## Bos taurus Cyclin-dependent kinase 12 (CDK12)

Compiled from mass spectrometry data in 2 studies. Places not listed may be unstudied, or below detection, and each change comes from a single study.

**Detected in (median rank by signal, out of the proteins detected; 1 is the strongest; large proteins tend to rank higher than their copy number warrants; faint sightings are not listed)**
MDBK cells (Bos taurus with Caprine alphaherpesvirus 1): #1900 of 3100 (1 study)
MDBK cells: #2100 of 3100 (1 study)
myoblasts: #3200 of 4800 (1 study)